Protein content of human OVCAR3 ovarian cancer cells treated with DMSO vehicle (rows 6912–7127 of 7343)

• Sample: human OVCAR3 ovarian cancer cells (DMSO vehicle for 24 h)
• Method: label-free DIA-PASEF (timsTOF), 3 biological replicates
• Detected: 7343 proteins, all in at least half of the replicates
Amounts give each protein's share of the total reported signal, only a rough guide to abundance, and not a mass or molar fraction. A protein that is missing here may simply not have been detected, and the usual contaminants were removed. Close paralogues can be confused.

| Rank | Gene | Description | Amount (ppm) |
| --- | --- | --- | --- |
| 6912 | CNK3/IPCEF1 | CNK3/IPCEF1 fusion protein | 5.4 |
| 6913 | SLC25A36 | Solute carrier family 25 member 36 | 5.4 |
| 6914 | SRR | Serine racemase | 5.4 |
| 6915 | PHF1 | PHD finger protein 1 | 5.4 |
| 6916 | C2orf76 | UPF0538 protein C2orf76 | 5.4 |
| 6917 | NR1H2/NR1H3 | Oxysterols receptor LXR-beta | 5.4 |
| 6918 | CYP2U1 | Cytochrome P450 2U1 | 5.4 |
| 6919 | BARD1 | BRCA1-associated RING domain protein 1 | 5.3 |
| 6920 | CENATAC | Centrosomal AT-AC splicing factor | 5.3 |
| 6921 | CHURC1 | Protein Churchill | 5.3 |
| 6922 | ITPRIPL2 | Inositol 1,4,5-trisphosphate receptor-interacting protein-like 2 | 5.3 |
| 6923 | ASB6 | Ankyrin repeat and SOCS box protein 6 | 5.3 |
| 6924 | DTNBP1 | Dysbindin | 5.3 |
| 6925 | AIRIM | AFG2-interacting ribosome maturation factor | 5.3 |
| 6926 | MRI1 | Methylthioribose-1-phosphate isomerase | 5.3 |
| 6927 | ARSA | Arylsulfatase A | 5.3 |
| 6928 | FBXL12 | F-box/LRR-repeat protein 12 | 5.3 |
| 6929 | SH3RF1 | E3 ubiquitin-protein ligase SH3RF1 | 5.3 |
| 6930 | TMEM30B | Cell cycle control protein 50B | 5.3 |
| 6931 | UPRT | Uracil phosphoribosyltransferase homolog | 5.3 |
| 6932 | NOCT | Nocturnin | 5.3 |
| 6933 | UAP1L1 | UDP-N-acetylhexosamine pyrophosphorylase-like protein 1 | 5.2 |
| 6934 | NCK2 | Cytoplasmic protein NCK2 | 5.2 |
| 6935 | TUBGCP6 | Gamma-tubulin complex component 6 | 5.2 |
| 6936 | CRELD1 | Protein disulfide isomerase CRELD1 | 5.2 |
| 6937 | CCP110 | Centriolar coiled-coil protein of 110 kDa | 5.2 |
| 6938 | MICU3 | Calcium uptake protein 3, mitochondrial | 5.2 |
| 6939 | GMEB1 | Glucocorticoid modulatory element-binding protein 1 | 5.2 |
| 6940 | SELENOO | Protein adenylyltransferase SelO, mitochondrial | 5.2 |
| 6941 | GID4 | Glucose-induced degradation protein 4 homolog | 5.2 |
| 6942 | CRTC1 | CREB-regulated transcription coactivator 1 | 5.2 |
| 6943 | CERCAM | Inactive glycosyltransferase 25 family member 3 | 5.2 |
| 6944 | TRIM38 | E3 ubiquitin-protein ligase TRIM38 | 5.2 |
| 6945 | MIEN1 | Migration and invasion enhancer 1 | 5.2 |
| 6946 | HEATR5A | HEAT repeat-containing protein 5A | 5.1 |
| 6947 | IFT46 | Intraflagellar transport protein 46 homolog | 5.1 |
| 6948 | CAMKMT | Calmodulin-lysine N-methyltransferase | 5.1 |
| 6949 | RANGRF | Ran guanine nucleotide release factor | 5.1 |
| 6950 | GEMIN7 | Gem-associated protein 7 | 5.1 |
| 6951 | NSMAF | Protein FAN | 5.1 |
| 6952 | DOT1L | Histone-lysine N-methyltransferase, H3 lysine-79 specific | 5.1 |
| 6953 | SNRNP48 | U11/U12 small nuclear ribonucleoprotein 48 kDa protein | 5.1 |
| 6954 | VPS8 | Vacuolar protein sorting-associated protein 8 homolog | 5.1 |
| 6955 | ZNF195 | Zinc finger protein 195 | 5.1 |
| 6956 | SNF8 | Vacuolar-sorting protein SNF8 | 5.1 |
| 6957 | SLCO3A1 | Solute carrier organic anion transporter family member 3A1 | 5.1 |
| 6958 | KIFC3 | Kinesin-like protein KIFC3 | 5 |
| 6959 | FOXA1 | Hepatocyte nuclear factor 3-alpha | 5 |
| 6960 | RAB3B | Ras-related protein Rab-3B | 5 |
| 6961 | KAT6A | Histone acetyltransferase KAT6A | 5 |
| 6962 | CCDC167 | Coiled-coil domain-containing protein 167 | 5 |
| 6963 | ZNF385A | Zinc finger protein 385A | 5 |
| 6964 | IGFBP4 | Insulin-like growth factor-binding protein 4 | 5 |
| 6965 | FBXO30 | F-box only protein 30 | 5 |
| 6966 | ISG20 | Interferon-stimulated gene 20 kDa protein | 5 |
| 6967 | IQSEC2 | IQ motif and SEC7 domain-containing protein 2 | 5 |
| 6968 | CDC42EP1 | Cdc42 effector protein 1 | 5 |
| 6969 | SLC7A6OS | Probable RNA polymerase II nuclear localization protein SLC7A6OS | 5 |
| 6970 | RRN3 | RNA polymerase I-specific transcription initiation factor RRN3 | 5 |
| 6971 | AGAP3 | Arf-GAP with GTPase, ANK repeat and PH domain-containing protein 3 | 4.9 |
| 6972 | GGA2 | ADP-ribosylation factor-binding protein GGA2 | 4.9 |
| 6973 | FAM193A | Protein FAM193A | 4.9 |
| 6974 | TTC33 | Tetratricopeptide repeat protein 33 | 4.9 |
| 6975 | MINDY1 | Ubiquitin carboxyl-terminal hydrolase MINDY-1 | 4.9 |
| 6976 | TANGO6 | Transport and Golgi organization protein 6 homolog | 4.9 |
| 6977 | KCNMA1 | Calcium-activated potassium channel subunit alpha-1 | 4.9 |
| 6978 | PIK3CB | Phosphatidylinositol 4,5-bisphosphate 3-kinase catalytic subunit beta isoform | 4.9 |
| 6979 | CKMT2 | Creatine kinase S-type, mitochondrial | 4.9 |
| 6980 | DHX32 | Putative pre-mRNA-splicing factor ATP-dependent RNA helicase DHX32 | 4.9 |
| 6981 | STK25 | Serine/threonine-protein kinase 25 | 4.9 |
| 6982 | PPP1R21 | Protein phosphatase 1 regulatory subunit 21 | 4.9 |
| 6983 | LRCH1 | Leucine-rich repeat and calponin homology domain-containing protein 1 | 4.9 |
| 6984 | RPP25 | Ribonuclease P protein subunit p25 | 4.9 |
| 6985 | TENT2 | Poly(A) RNA polymerase GLD2 | 4.9 |
| 6986 | ENGASE | Cytosolic endo-beta-N-acetylglucosaminidase | 4.9 |
| 6987 | PCDH7 | Protocadherin-7 | 4.9 |
| 6988 | R3HDM1 | R3H domain-containing protein 1 | 4.9 |
| 6989 | SRSF12 | Serine/arginine-rich splicing factor 12 | 4.8 |
| 6990 | CMIP | C-Maf-inducing protein | 4.8 |
| 6991 | RPAP2 | Putative RNA polymerase II subunit B1 CTD phosphatase RPAP2 | 4.8 |
| 6992 | ACP6 | Lysophosphatidic acid phosphatase type 6 | 4.8 |
| 6993 | DOCK6 | Dedicator of cytokinesis protein 6 | 4.8 |
| 6994 | DCUN1D4 | DCN1-like protein 4 | 4.8 |
| 6995 | CRELD2 | Protein disulfide isomerase CRELD2 | 4.8 |
| 6996 | DONSON | Protein downstream neighbor of Son | 4.8 |
| 6997 | CNOT6L | CCR4-NOT transcription complex subunit 6-like | 4.8 |
| 6998 | ATP1A3 | Sodium/potassium-transporting ATPase subunit alpha-3 | 4.8 |
| 6999 | TTC38 | Tetratricopeptide repeat protein 38 | 4.8 |
| 7000 | TAGLN | Transgelin | 4.7 |
| 7001 | TMEM230 | Transmembrane protein 230 | 4.7 |
| 7002 | POGK | Pogo transposable element with KRAB domain | 4.7 |
| 7003 | PMF1 | Polyamine-modulated factor 1 | 4.7 |
| 7004 | SERGEF | Secretion-regulating guanine nucleotide exchange factor | 4.7 |
| 7005 | PJA2 | E3 ubiquitin-protein ligase Praja-2 | 4.7 |
| 7006 | NKAPD1 | Uncharacterized protein NKAPD1 | 4.7 |
| 7007 | B3GNT5 | Lactosylceramide 1,3-N-acetyl-beta-D-glucosaminyltransferase | 4.7 |
| 7008 | CPT1C | Palmitoyl thioesterase CPT1C | 4.7 |
| 7009 | RFWD3 | E3 ubiquitin-protein ligase RFWD3 | 4.7 |
| 7010 | TNFSF9 | Tumor necrosis factor ligand superfamily member 9 | 4.6 |
| 7011 | PPP1R3D | Protein phosphatase 1 regulatory subunit 3D | 4.6 |
| 7012 | LRRC8B | Volume-regulated anion channel subunit LRRC8B | 4.6 |
| 7013 | LIN7A | Protein lin-7 homolog A | 4.6 |
| 7014 | DUS1L | tRNA-dihydrouridine(16/17) synthase [NAD(P)(+)]-like | 4.6 |
| 7015 | AMD1 | S-adenosylmethionine decarboxylase proenzyme | 4.6 |
| 7016 | ATP6V0A4 | V-type proton ATPase 116 kDa subunit a 4 | 4.6 |
| 7017 | PCDHB10/PCDHB9 | Protocadherin beta-10 | 4.6 |
| 7018 | MXRA7 | Matrix-remodeling-associated protein 7 | 4.6 |
| 7019 | FKBPL | FK506-binding protein-like | 4.6 |
| 7020 | CRADD | Death domain-containing protein CRADD | 4.6 |
| 7021 | BTBD2 | BTB/POZ domain-containing protein 2 | 4.6 |
| 7022 | OTUD3 | OTU domain-containing protein 3 | 4.6 |
| 7023 | CHMP7 | Charged multivesicular body protein 7 | 4.6 |
| 7024 | UNC13B | Protein unc-13 homolog B | 4.6 |
| 7025 | USP42 | Ubiquitin carboxyl-terminal hydrolase 42 | 4.5 |
| 7026 | IQCJ-SCHIP1/SCHIP1 | IQCJ-SCHIP1 readthrough transcript protein | 4.5 |
| 7027 | ABR | Active breakpoint cluster region-related protein | 4.5 |
| 7028 | NAV2 | Neuron navigator 2 | 4.5 |
| 7029 | ARHGEF6 | Rho guanine nucleotide exchange factor 6 | 4.5 |
| 7030 | LOXL2 | Lysyl oxidase homolog 2 | 4.5 |
| 7031 | BLOC1S3 | Biogenesis of lysosome-related organelles complex 1 subunit 3 | 4.5 |
| 7032 | LRIG2 | Leucine-rich repeats and immunoglobulin-like domains protein 2 | 4.5 |
| 7033 | WDR24 | GATOR2 complex protein WDR24 | 4.5 |
| 7034 | ABL2 | Tyrosine-protein kinase ABL2 | 4.5 |
| 7035 | RIC8B | Chaperone Ric-8B | 4.5 |
| 7036 | LXN | Latexin | 4.5 |
| 7037 | ZFAND6 | AN1-type zinc finger protein 6 | 4.5 |
| 7038 | MFSD8 | Major facilitator superfamily domain-containing protein 8 | 4.4 |
| 7039 | DPH6 | Diphthine--ammonia ligase | 4.4 |
| 7040 | C9orf72 | Guanine nucleotide exchange factor C9orf72 | 4.4 |
| 7041 | TEPSIN | AP-4 complex accessory subunit Tepsin | 4.4 |
| 7042 | AGGF1 | Angiogenic factor with G patch and FHA domains 1 | 4.4 |
| 7043 | NSUN6 | tRNA (cytosine(72)-C(5))-methyltransferase NSUN6 | 4.4 |
| 7044 | UBE3B | Ubiquitin-protein ligase E3B | 4.4 |
| 7045 | FRAS1 | Extracellular matrix organizing protein FRAS1 | 4.4 |
| 7046 | PTX3 | Pentraxin-related protein PTX3 | 4.4 |
| 7047 | SLC1A3 | Excitatory amino acid transporter 1 | 4.4 |
| 7048 | ACSL5 | Long-chain-fatty-acid--CoA ligase 5 | 4.4 |
| 7049 | SDE2 | Splicing regulator SDE2 | 4.3 |
| 7050 | PPP1R16A | Protein phosphatase 1 regulatory subunit 16A | 4.3 |
| 7051 | CENPX | Centromere protein X | 4.3 |
| 7052 | GPCPD1 | Glycerophosphocholine phosphodiesterase GPCPD1 | 4.3 |
| 7053 | FAM107B | Protein FAM107B | 4.3 |
| 7054 | ARHGAP39 | Rho GTPase-activating protein 39 | 4.3 |
| 7055 | TMEM208 | Transmembrane protein 208 | 4.3 |
| 7056 | PET117 | Protein PET117 homolog, mitochondrial | 4.2 |
| 7057 | CCDC77 | Coiled-coil domain-containing protein 77 | 4.2 |
| 7058 | RILPL1 | RILP-like protein 1 | 4.2 |
| 7059 | PIK3C2B | Phosphatidylinositol 4-phosphate 3-kinase C2 domain-containing subunit beta | 4.2 |
| 7060 | WDR35 | WD repeat-containing protein 35 | 4.2 |
| 7061 | STARD3 | StAR-related lipid transfer protein 3 | 4.2 |
| 7062 | FMOD | Fibromodulin | 4.2 |
| 7063 | SERPINB9 | Serpin B9 | 4.2 |
| 7064 | IMPACT | Protein IMPACT | 4.2 |
| 7065 | DTWD1 | tRNA-uridine aminocarboxypropyltransferase 1 | 4.2 |
| 7066 | CDC42EP2 | Cdc42 effector protein 2 | 4.2 |
| 7067 | CHMP4A | Charged multivesicular body protein 4a | 4.1 |
| 7068 | STK11 | Serine/threonine-protein kinase STK11 | 4.1 |
| 7069 | ADAMTS1 | A disintegrin and metalloproteinase with thrombospondin motifs 1 | 4.1 |
| 7070 | BTBD1 | BTB/POZ domain-containing protein 1 | 4.1 |
| 7071 | MIF4GD | MIF4G domain-containing protein | 4.1 |
| 7072 | EAF1 | ELL-associated factor 1 | 4.1 |
| 7073 | USP46 | Ubiquitin carboxyl-terminal hydrolase 46 | 4.1 |
| 7074 | ZBTB33 | Transcriptional regulator Kaiso | 4.1 |
| 7075 | COBLL1 | Cordon-bleu protein-like 1 | 4.1 |
| 7076 | TRNAU1AP | tRNA selenocysteine 1-associated protein 1 | 4.1 |
| 7077 | PPM1L | Protein phosphatase 1L | 4.1 |
| 7078 | HABP4 | Intracellular hyaluronan-binding protein 4 | 4.1 |
| 7079 | TATDN3 | Deoxyribonuclease TATDN3 | 4.1 |
| 7080 | BECN1 | Beclin-1 | 4.1 |
| 7081 | LCMT2 | tRNA wybutosine-synthesizing protein 4 | 4.1 |
| 7082 | WDR91 | WD repeat-containing protein 91 | 4.1 |
| 7083 | LRCH4 | Leucine-rich repeat and calponin homology domain-containing protein 4 | 4 |
| 7084 | PLAT | Tissue-type plasminogen activator | 4 |
| 7085 | MTMR10 | Myotubularin-related protein 10 | 4 |
| 7086 | PLEKHA2 | Pleckstrin homology domain-containing family A member 2 | 4 |
| 7087 | ITGA1 | Integrin alpha-1 | 4 |
| 7088 | TUBGCP5 | Gamma-tubulin complex component 5 | 4 |
| 7089 | AKTIP | AKT-interacting protein | 4 |
| 7090 | SPHK2 | Sphingosine kinase 2 | 4 |
| 7091 | CEP135 | Centrosomal protein of 135 kDa | 4 |
| 7092 | WASHC2A | WASH complex subunit 2A | 4 |
| 7093 | CSF2RA | Granulocyte-macrophage colony-stimulating factor receptor subunit alpha | 4 |
| 7094 | EHD3 | EH domain-containing protein 3 | 3.9 |
| 7095 | GPBP1 | Vasculin | 3.9 |
| 7096 | GPSM1 | G-protein-signaling modulator 1 | 3.9 |
| 7097 | SIPA1L2 | Signal-induced proliferation-associated 1-like protein 2 | 3.9 |
| 7098 | PEX11A | Peroxisomal membrane protein 11A | 3.9 |
| 7099 | KLHL13 | Kelch-like protein 13 | 3.9 |
| 7100 | FBXL15 | F-box/LRR-repeat protein 15 | 3.9 |
| 7101 | NHS | Actin remodeling regulator NHS | 3.9 |
| 7102 | F3 | Tissue factor | 3.9 |
| 7103 | ANKRD1 | Ankyrin repeat domain-containing protein 1 | 3.9 |
| 7104 | ASTE1 | Single-strand DNA endonuclease ASTE1 | 3.9 |
| 7105 | ELF2 | ETS-related transcription factor Elf-2 | 3.9 |
| 7106 | FAM171A1 | Protein FAM171A1 | 3.9 |
| 7107 | GPN3 | GPN-loop GTPase 3 | 3.9 |
| 7108 | TTPAL | Alpha-tocopherol transfer protein-like | 3.9 |
| 7109 | GSDME | Gasdermin-E | 3.8 |
| 7110 | CRYBG3 | Very large A-kinase anchor protein | 3.8 |
| 7111 | SRXN1 | Sulfiredoxin-1 | 3.8 |
| 7112 | SNX16 | Sorting nexin-16 | 3.8 |
| 7113 | CD99L2 | CD99 antigen-like protein 2 | 3.8 |
| 7114 | NAT8L | N-acetylaspartate synthetase | 3.7 |
| 7115 | EMB | Embigin | 3.7 |
| 7116 | LRP5 | Low-density lipoprotein receptor-related protein 5 | 3.7 |
| 7117 | EVI5L | EVI5-like protein | 3.7 |
| 7118 | OTUD5 | OTU domain-containing protein 5 | 3.7 |
| 7119 | LTBP1 | Latent-transforming growth factor beta-binding protein 1 | 3.7 |
| 7120 | PDLIM2 | PDZ and LIM domain protein 2 | 3.7 |
| 7121 | RUSC1 | AP-4 complex accessory subunit RUSC1 | 3.7 |
| 7122 | GTF2A2 | Transcription initiation factor IIA subunit 2 | 3.7 |
| 7123 | SUPT3H | Transcription initiation protein SPT3 homolog | 3.7 |
| 7124 | PROSER2 | Proline and serine-rich protein 2 | 3.7 |
| 7125 | KLHL11 | Kelch-like protein 11 | 3.6 |
| 7126 | KCTD9 | BTB/POZ domain-containing protein KCTD9 | 3.6 |
| 7127 | NTAQ1 | Protein N-terminal glutamine amidohydrolase | 3.6 |